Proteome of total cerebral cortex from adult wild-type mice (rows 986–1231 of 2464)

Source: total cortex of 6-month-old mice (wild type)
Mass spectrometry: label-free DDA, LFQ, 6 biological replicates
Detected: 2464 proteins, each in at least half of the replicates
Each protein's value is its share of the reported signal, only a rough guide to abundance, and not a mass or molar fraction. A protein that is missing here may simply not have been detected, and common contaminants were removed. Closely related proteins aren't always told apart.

rank	gene	accession	name	share (ppm)
986	Afg3l2	Q8JZQ2	Mitochondrial inner membrane m-AAA protease component AFG3L2	110
987	Stx7	O70439	Syntaxin-7	110
988	Aifm1	Q9Z0X1	Apoptosis-inducing factor 1, mitochondrial	110
989	Mgll	O35678	Monoglyceride lipase	110
990	Mlf2	Q99KX1	Myeloid leukemia factor 2	110
991	Psma4	Q9R1P0	Proteasome subunit alpha type-4	110
992	Mthfd1	Q922D8	C-1-tetrahydrofolate synthase, cytoplasmic	110
993	Ivd	Q9JHI5	Isovaleryl-CoA dehydrogenase, mitochondrial	110
994	Arhgef2	Q60875	Rho guanine nucleotide exchange factor 2	110
995	Calu	O35887	Calumenin	110
996	Arf5	P84084	ADP-ribosylation factor 5	110
997	Gmps	Q3THK7	GMP synthase [glutamine-hydrolyzing]	110
998	Ak4	Q9WUR9	Adenylate kinase 4, mitochondrial	110
999	Rpl5	P47962	Large ribosomal subunit protein uL18	110
1000	Ngef	Q8CHT1	Ephexin-1	110
1001	Cntn2	Q61330	Contactin-2	110
1002	Rab35	Q6PHN9	Ras-related protein Rab-35	110
1003	Osbpl1a	Q91XL9	Oxysterol-binding protein-related protein 1	110
1004	Rps17	P63276	Small ribosomal subunit protein eS17	110
1005	Banf1	O54962	Barrier-to-autointegration factor	110
1006	Rbbp9	O88851	Serine hydrolase RBBP9	110
1007	Twf2	Q9Z0P5	Twinfilin-2	110
1008	Pzp	Q61838	Pregnancy zone protein	110
1009	Vat1	Q62465	Synaptic vesicle membrane protein VAT-1 homolog	110
1010	Hint2	Q9D0S9	Adenosine 5'-monophosphoramidase HINT2	110
1011	Adk	P55264	Adenosine kinase	110
1012	Srsf1	Q6PDM2	Serine/arginine-rich splicing factor 1	110
1013	Rpl15	Q9CZM2	Large ribosomal subunit protein eL15	110
1014	Wdr47	Q8CGF6	WD repeat-containing protein 47	110
1015	Hexb	P20060	Beta-hexosaminidase subunit beta	110
1016	Slc6a17	Q8BJI1	Sodium-dependent neutral amino acid transporter SLC6A17	110
1017	Cse1l	Q9ERK4	Exportin-2	110
1018	Auh	Q9JLZ3	Methylglutaconyl-CoA hydratase, mitochondrial	110
1019	Khdrbs1	Q60749	KH domain-containing, RNA-binding, signal transduction-associated protein 1	110
1020	Uso1	Q9Z1Z0	General vesicular transport factor p115	110
1021	Rps13	P62301	Small ribosomal subunit protein uS15	110
1022	Btf3l4	Q9CQH7	Transcription factor BTF3 homolog 4	110
1023	Lrrc7	Q80TE7	Leucine-rich repeat-containing protein 7	110
1024	Cops3	O88543	COP9 signalosome complex subunit 3	110
1025	Myef2	Q8C854	Myelin expression factor 2	110
1026	Nrxn1	Q9CS84	Neurexin-1	110
1027	Gad1	P48318	Glutamate decarboxylase 1	110
1028	Mtcl3	Q6NZL0	Microtubule cross-linking factor 3	110
1029	Ppt1	O88531	Palmitoyl-protein thioesterase 1	110
1030	Mtarc2	Q922Q1	Mitochondrial amidoxime reducing component 2	110
1031	Vat1l	Q80TB8	Synaptic vesicle membrane protein VAT-1 homolog-like	110
1032	Sbf1	Q6ZPE2	Myotubularin-related protein 5	110
1033	Ckap4	Q8BMK4	Cytoskeleton-associated protein 4	100
1034	Cntnap2	Q9CPW0	Contactin-associated protein-like 2	100
1035	Brk1	Q91VR8	Protein BRICK1	100
1036	Ppm1e	Q80TL0	Protein phosphatase 1E	100
1037	Pip4k2c	Q91XU3	Phosphatidylinositol 5-phosphate 4-kinase type-2 gamma	100
1038	Pspc1	Q8R326	Paraspeckle component 1	100
1039	Rps14	P62264	Small ribosomal subunit protein uS11	100
1040	Tsn	Q62348	Translin	100
1041	Dync1i2	O88487	Cytoplasmic dynein 1 intermediate chain 2	100
1042	Cul3	Q9JLV5	Cullin-3	100
1043	Dars1	Q922B2	Aspartate--tRNA ligase, cytoplasmic	100
1044	Rap1gap2	Q5SVL6	Rap1 GTPase-activating protein 2	100
1045	Tln1	P26039	Talin-1	100
1046	Appl1	Q8K3H0	DCC-interacting protein 13-alpha	100
1047	Hnrnph1	O35737	Heterogeneous nuclear ribonucleoprotein H	100
1048	Timm9	Q9WV98	Mitochondrial import inner membrane translocase subunit Tim9	100
1049	Hibadh	Q99L13	3-hydroxyisobutyrate dehydrogenase, mitochondrial	100
1050	Arl3	Q9WUL7	ADP-ribosylation factor-like protein 3	100
1051	Strn	O55106	Striatin	100
1052	Cab39	Q06138	Calcium-binding protein 39	100
1053	Emc8	O70378	ER membrane protein complex subunit 8	100
1054	Kif1a	P33173	Kinesin-like protein KIF1A	100
1055	Ndufs8	Q8K3J1	NADH dehydrogenase [ubiquinone] iron-sulfur protein 8, mitochondrial	100
1056	Phpt1	Q9DAK9	14 kDa phosphohistidine phosphatase	100
1057	Cacybp	Q9CXW3	Calcyclin-binding protein	100
1058	Akr7a2	Q8CG76	Aflatoxin B1 aldehyde reductase member 2	100
1059	Slc30a3	P97441	Probable proton-coupled zinc antiporter SLC30A3	100
1060	Sgta	Q8BJU0	Small glutamine-rich tetratricopeptide repeat-containing protein alpha	100
1061	Eif4b	Q8BGD9	Eukaryotic translation initiation factor 4B	99
1062	Rpn2	Q9DBG6	Dolichyl-diphosphooligosaccharide--protein glycosyltransferase subunit 2	99
1063	Ezr	P26040	Ezrin	99
1064	Lancl1	O89112	Glutathione S-transferase LANCL1	99
1065	Eif1/Eif1b	P48024	Eukaryotic translation initiation factor 1	99
1066	Csnk2a2	O54833	Casein kinase II subunit alpha'	98
1067	Cyb5a	P56395	Cytochrome b5	98
1068	Shank1	D3YZU1	SH3 and multiple ankyrin repeat domains protein 1	98
1069	Ndrg4	Q8BTG7	Protein NDRG4	98
1070	Psmb6	Q60692	Proteasome subunit beta type-6	98
1071	Ctnnd2	O35927	Catenin delta-2	98
1072	Gna11	P21278	Guanine nucleotide-binding protein subunit alpha-11	98
1073	Ndufab1	Q9CR21	Acyl carrier protein, mitochondrial	98
1074	Abi2	P62484	Abl interactor 2	98
1075	Ykt6	Q9CQW1	Synaptobrevin homolog YKT6	98
1076	Ubxn6	Q99PL6	UBX domain-containing protein 6	98
1077	Cops6	O88545	COP9 signalosome complex subunit 6	97
1078	Xpnpep1	Q6P1B1	Xaa-Pro aminopeptidase 1	97
1079	Pex5l	Q8C437	PEX5-related protein	97
1080	Enoph1	Q8BGB7	Enolase-phosphatase E1	97
1081	Ncs1	Q8BNY6	Neuronal calcium sensor 1	97
1082	Ptpn11	P35235	Tyrosine-protein phosphatase non-receptor type 11	97
1083	Rbbp4	Q60972	Histone-binding protein RBBP4	97
1084	Blvra	Q9CY64	Biliverdin reductase A	96
1085	Rab1b	Q9D1G1	Ras-related protein Rab-1B	96
1086	Cplx1	P63040	Complexin-1	96
1087	Naca	P70670	Nascent polypeptide-associated complex subunit alpha, muscle-specific form	96
1088	Gk	Q64516	Glycerol kinase	96
1089	Map7d2	A2AG50	MAP7 domain-containing protein 2	96
1090	Alg2	Q9DBE8	Alpha-1,3/1,6-mannosyltransferase ALG2	96
1091	Map6d1	Q14BB9	MAP6 domain-containing protein 1	96
1092	Lrrc59	Q922Q8	Leucine-rich repeat-containing protein 59	96
1093	Tbcb	Q9D1E6	Tubulin-folding cofactor B	95
1094	Pde1a	Q61481	Dual specificity calcium/calmodulin-dependent 3',5'-cyclic nucleotide phosphodiesterase 1A	95
1095	Eea1	Q8BL66	Early endosome antigen 1	95
1096	Syt7	Q9R0N7	Synaptotagmin-7	95
1097	Pa2g4	P50580	Proliferation-associated protein 2G4	94
1098	Ilf3	Q9Z1X4	Interleukin enhancer-binding factor 3	94
1099	Nmt1	O70310	Glycylpeptide N-tetradecanoyltransferase 1	94
1100	Gsto1	O09131	Glutathione S-transferase omega-1	94
1101	Rab5b	P61021	Ras-related protein Rab-5B	93
1102	Astn1	Q61137	Astrotactin-1	93
1103	Rpl18	P35980	Large ribosomal subunit protein eL18	93
1104	Ddx17	Q501J6	Probable ATP-dependent RNA helicase DDX17	93
1105	Tpd52	Q62393	Tumor protein D52	93
1106	RTRAF	Q9CQE8	RNA transcription, translation and transport factor protein	92
1107	Mapre1	Q61166	Microtubule-associated protein RP/EB family member 1	92
1108	Mpc2	Q9D023	Mitochondrial pyruvate carrier 2	92
1109	Gdap1	O88741	Ganglioside-induced differentiation-associated protein 1	92
1110	Pdcd6	P12815	Programmed cell death protein 6	92
1111	Gsta4	P24472	Glutathione S-transferase A4	92
1112	Klc1	O88447	Kinesin light chain 1	92
1113	Hmgn2	P09602	Non-histone chromosomal protein HMG-17	91
1114	Elavl4	Q61701	ELAV-like protein 4	91
1115	Dnajb6	O54946	DnaJ homolog subfamily B member 6	91
1116	Ap1m1	P35585	AP-1 complex subunit mu-1	91
1117	Rps12	P63323	Small ribosomal subunit protein eS12	91
1118	Gas7	Q60780	Growth arrest-specific protein 7	90
1119	Ppp2r5c	Q60996	Serine/threonine-protein phosphatase 2A 56 kDa regulatory subunit gamma isoform	90
1120	Skt	A2AQ25	Sickle tail protein	90
1121	Atic	Q9CWJ9	Bifunctional purine biosynthesis protein ATIC	90
1122	Rps27	Q6ZWU9	Small ribosomal subunit protein eS27	90
1123	Bcat1	P24288	Branched-chain-amino-acid aminotransferase, cytosolic	90
1124	Rapgef4	Q9EQZ6	Rap guanine nucleotide exchange factor 4	89
1125	Pgd	Q9DCD0	6-phosphogluconate dehydrogenase, decarboxylating	89
1126	Ndufv3	Q8BK30	NADH dehydrogenase [ubiquinone] flavoprotein 3, mitochondrial	89
1127	Aqp4	P55088	Aquaporin-4	89
1128	Ppm1a	P49443	Protein phosphatase 1A	88
1129	Hsbp1	Q9CQZ1	Heat shock factor-binding protein 1	88
1130	Erp44	Q9D1Q6	Endoplasmic reticulum resident protein 44	88
1131	Dlgap3	Q6PFD5	Disks large-associated protein 3	88
1132	Serpinb1a	Q9D154	Leukocyte elastase inhibitor A	88
1133	Fkbp3	Q62446	Peptidyl-prolyl cis-trans isomerase FKBP3	88
1134	Camk4	P08414	Calcium/calmodulin-dependent protein kinase type IV	88
1135	Hycc2	Q8C729	Hyccin 2	87
1136	Cst3	P21460	Cystatin-C	87
1137	Cops5	O35864	COP9 signalosome complex subunit 5	87
1138	C2cd2l	Q80X80	Phospholipid transfer protein C2CD2L	87
1139	Psmd3	P14685	26S proteasome non-ATPase regulatory subunit 3	87
1140	Rpl22	P67984	Large ribosomal subunit protein eL22	87
1141	Farsb	Q9WUA2	Phenylalanine--tRNA ligase beta subunit	87
1142	Mapk3	Q63844	Mitogen-activated protein kinase 3	87
1143	Lars1	Q8BMJ2	Leucine--tRNA ligase, cytoplasmic	87
1144	Smarcc2	Q6PDG5	SWI/SNF complex subunit SMARCC2	87
1145	Erlin2	Q8BFZ9	Erlin-2	87
1146	Rpl14	Q9CR57	Large ribosomal subunit protein eL14	87
1147	Cspg5	Q71M36	Chondroitin sulfate proteoglycan 5	86
1148	Map1lc3b	Q9CQV6	Microtubule-associated protein 1 light chain 3 beta	86
1149	Usp9x	P70398	Ubiquitin carboxyl-terminal hydrolase 9X	86
1150	Cryz	P47199	Quinone oxidoreductase	86
1151	Nid1	P10493	Nidogen-1	86
1152	Myh11	O08638	Myosin-11	85
1153	Ilf2	Q9CXY6	Interleukin enhancer-binding factor 2	85
1154	Camkk2	Q8C078	Calcium/calmodulin-dependent protein kinase kinase 2	85
1155	Dmd	P11531	Dystrophin	85
1156	Fbxl16	A2RT62	F-box/LRR-repeat protein 16	85
1157	Elob	P62869	Elongin-B	85
1158	Rnh1	Q91VI7	Ribonuclease inhibitor	85
1159	Gars1	Q9CZD3	Glycine--tRNA ligase	85
1160	Scp2	P32020	Sterol carrier protein 2	84
1161	Strn3	Q9ERG2	Striatin-3	84
1162	Exog	Q8C163	Nuclease EXOG, mitochondrial	84
1163	Eif4g1	Q6NZJ6	Eukaryotic translation initiation factor 4 gamma 1	84
1164	Nucb1	Q02819	Nucleobindin-1	84
1165	Apex1	P28352	DNA repair nuclease/redox regulator APEX1	84
1166	Mapk10	Q61831	Mitogen-activated protein kinase 10	84
1167	Agk	Q9ESW4	Acylglycerol kinase, mitochondrial	84
1168	Syt2	P46097	Synaptotagmin-2	83
1169	Khdrbs3	Q9R226	KH domain-containing, RNA-binding, signal transduction-associated protein 3	83
1170	Ppp1r1a	Q9ERT9	Protein phosphatase 1 regulatory subunit 1A	83
1171	Fdps	Q920E5	Farnesyl pyrophosphate synthase	83
1172	Slc8a1	P70414	Sodium/calcium exchanger 1	83
1173	Sfxn5	Q925N0	Sideroflexin-5	83
1174	Sub1	P11031	Activated RNA polymerase II transcriptional coactivator p15	83
1175	Ubqln2	Q9QZM0	Ubiquilin-2	83
1176	Prps1/Prps2	Q9D7G0	Ribose-phosphate pyrophosphokinase 1	83
1177	Mtch2	Q791V5	Mitochondrial carrier homolog 2	82
1178	Picalm	Q7M6Y3	Phosphatidylinositol-binding clathrin assembly protein	82
1179	Srsf7	Q8BL97	Serine/arginine-rich splicing factor 7	82
1180	Acp1	Q9D358	Low molecular weight phosphotyrosine protein phosphatase	82
1181	Ddx6	P54823	Probable ATP-dependent RNA helicase DDX6	82
1182	Impact	O55091	Protein IMPACT	82
1183	Pdap1	Q3UHX2	28 kDa heat- and acid-stable phosphoprotein	82
1184	Acad9	Q8JZN5	Complex I assembly factor ACAD9, mitochondrial	81
1185	Clip1	Q922J3	CAP-Gly domain-containing linker protein 1	81
1186	Copa	Q8CIE6	Coatomer subunit alpha	81
1187	Fkbp4	P30416	Peptidyl-prolyl cis-trans isomerase FKBP4	81
1188	Hars1	Q61035	Histidine--tRNA ligase, cytoplasmic	81
1189	Ehd1	Q9WVK4	EH domain-containing protein 1	81
1190	Rps11	P62281	Small ribosomal subunit protein uS17	81
1191	Snx1	Q9WV80	Sorting nexin-1	81
1192	Rps18	P62270	Small ribosomal subunit protein uS13	80
1193	Rpl9	P51410	Large ribosomal subunit protein uL6	80
1194	Crk	Q64010	Adapter molecule crk	80
1195	Unc13a	Q4KUS2	Protein unc-13 homolog A	80
1196	Stum	Q0VBF8	Protein stum homolog	80
1197	Gng13	Q9JMF3	Guanine nucleotide-binding protein G(I)/G(S)/G(O) subunit gamma-13	80
1198	Ptprs	B0V2N1	Receptor-type tyrosine-protein phosphatase S	80
1199	Srsf2	Q62093	Serine/arginine-rich splicing factor 2	79
1200	Gsr	P47791	Glutathione reductase, mitochondrial	79
1201	Inpp1	P49442	Inositol polyphosphate 1-phosphatase	79
1202	Mtx2	O88441	Metaxin-2	79
1203	Slc17a6	Q8BLE7	Vesicular glutamate transporter 2	79
1204	Por	P37040	NADPH--cytochrome P450 reductase	79
1205	Pacsin2	Q9WVE8	Protein kinase C and casein kinase substrate in neurons protein 2	79
1206	Atp6ap2	Q9CYN9	Renin receptor	79
1207	Rgs6	Q9Z2H2	Regulator of G-protein signaling 6	79
1208	Ftl1	P29391	Ferritin light chain 1	79
1209	Rpl13	P47963	Large ribosomal subunit protein eL13	78
1210	Nt5c	Q9JM14	5'(3')-deoxyribonucleotidase, cytosolic type	78
1211	Plxna4	Q80UG2	Plexin-A4	78
1212	Sh3gl1	Q62419	Endophilin-A2	78
1213	Clic4	Q9QYB1	Chloride intracellular channel protein 4	78
1214	H2bu2/H2bc26/H2bc21	Q9D2U9	H2B.U histone 2	78
1215	Cbr3	Q8K354	Carbonyl reductase [NADPH] 3	78
1216	Ablim1	Q8K4G5	Actin-binding LIM protein 1	77
1217	Cacnb4	Q8R0S4	Voltage-dependent L-type calcium channel subunit beta-4	77
1218	Sipa1l1	Q8C0T5	Signal-induced proliferation-associated 1-like protein 1	77
1219	Eif3l	Q8QZY1	Eukaryotic translation initiation factor 3 subunit L	77
1220	Rabggtb	P53612	Geranylgeranyl transferase type-2 subunit beta	77
1221	Itsn1	Q9Z0R4	Intersectin-1	77
1222	Rps5	P97461	Small ribosomal subunit protein uS7	77
1223	Ppp1r2	Q9DCL8	Protein phosphatase inhibitor 2	77
1224	Cbx3	P23198	Chromobox protein homolog 3	77
1225	Arl6ip5	Q8R5J9	PRA1 family protein 3	77
1226	Ptgds	O09114	Prostaglandin-H2 D-isomerase	77
1227	Nceh1	Q8BLF1	Neutral cholesterol ester hydrolase 1	77
1228	Pccb	Q99MN9	Propionyl-CoA carboxylase beta chain, mitochondrial	77
1229	Ube2i	P63280	SUMO-conjugating enzyme UBC9	77
1230	Grm2	Q14BI2	Metabotropic glutamate receptor 2	77
1231	Eif4e	P63073	Eukaryotic translation initiation factor 4E	76